**Chlorocebus sabaeus Exocyst complex component 2 (EXOC2)**

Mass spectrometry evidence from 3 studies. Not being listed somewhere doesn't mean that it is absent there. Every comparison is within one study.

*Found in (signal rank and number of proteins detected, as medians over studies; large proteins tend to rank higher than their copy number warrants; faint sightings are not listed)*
Vero E6 cells	#1800 of 6100 (1 study)
Vero E6 cells (Chlorocebus sabaeus with Severe acute respiratory syndrome coronavirus 2)	#2300 of 5300 (2 studies, 1600 to 3000)
COS-7 cells	#3600 of 7900 (1 study)